# PNC2 (Peroxisomal adenine nucleotide carrier 2) in Arabidopsis thaliana

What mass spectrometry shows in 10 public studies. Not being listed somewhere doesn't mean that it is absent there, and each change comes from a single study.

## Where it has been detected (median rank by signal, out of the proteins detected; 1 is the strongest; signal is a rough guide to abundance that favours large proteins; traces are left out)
cell suspension culture	no. 2000 of 4800 (1 study)
seed	no. 4100 of 7800 (1 study)
root	no. 4100 of 7600 (3 studies, 2100 to 5300)

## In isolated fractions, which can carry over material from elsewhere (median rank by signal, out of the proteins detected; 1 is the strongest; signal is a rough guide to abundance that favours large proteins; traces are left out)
seed, polysomes	no. 1500 of 5300 (1 study)

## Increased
Arabidopsis thaliana plants | nitrogen starvation vs control with nitrogen, in atg5 knockout | 2.6x (n=4)
Arabidopsis thaliana plants | nitrogen starvation vs control with nitrogen, in atg7 knockout | 1.7x (n=4)
Arabidopsis thaliana plants | nitrogen starvation vs control with nitrogen, in atg8 nine-gene mutant | 1.9x (n=4)

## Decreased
Arabidopsis thaliana suspension cell cultures | phosphate vs phosphate-starved | 2x (n=4)
Arabidopsis thaliana suspension cell cultures | phosphite vs phosphate-starved | 2.1x (n=4)
seeds of Arabidopsis thaliana accession Cvi-0 vs seeds of Arabidopsis thaliana accession Col-0 | Cvi-0 vs Col-0, imbibed seeds, polysomal fraction | 4.4x (n=3)

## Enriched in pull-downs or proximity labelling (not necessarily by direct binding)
streptavidin pull-downs from 7-day-old Arabidopsis thaliana seedlings expressing TurboID-Venus-ROP6 vs streptavidin pull-downs from 7-day-old Arabidopsis thaliana seedlings expressing TurboID-YFP | TurboID-ROP6 pull-down vs TurboID-YFP alone, both mock-treated | 13x (n=3)

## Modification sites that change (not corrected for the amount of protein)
K265 and/or K266 ubiquitination (K-ε-GG) (Q8VZS0): 10-day-old Arabidopsis thaliana seedlings | dexamethasone (10 µM, 6 h, VND7 induction) vs mock, in VND7-VP16-GR line | 2x lower (n=4)